R74.7 (Putative tRNA (cytidine(32)/guanosine(34)-2'-O)-methyltransferase) in Caenorhabditis elegans

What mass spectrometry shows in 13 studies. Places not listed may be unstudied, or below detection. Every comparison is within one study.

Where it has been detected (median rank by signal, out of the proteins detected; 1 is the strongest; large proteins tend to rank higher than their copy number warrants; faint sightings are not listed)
- young adult; rank 1800 of 5400 (1 study)
- whole animal; rank 1900 of 5000 (3 studies, 1700 to 2700)
- whole body; rank 2600 of 5200 (4 studies, 1900 to 2700)
- whole organism; rank 2600 of 4700 (4 studies, 2100 to 3000)
- L4 larva; rank 3000 of 6000 (1 study)